Hordeum vulgare F2CV33 – Predicted protein

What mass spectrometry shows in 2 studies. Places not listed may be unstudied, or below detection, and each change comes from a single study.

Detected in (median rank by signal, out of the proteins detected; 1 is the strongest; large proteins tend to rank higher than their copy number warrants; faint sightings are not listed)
root; rank 740 of 1900 (1 study)
shoot; rank 710 of 1800 (1 study)
root tip; rank 1600 of 3900 (1 study)

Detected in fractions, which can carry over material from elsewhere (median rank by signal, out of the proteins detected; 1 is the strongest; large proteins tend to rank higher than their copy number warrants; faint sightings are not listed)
root tip, chromosome-depleted fraction; rank 700 of 4200 (1 study)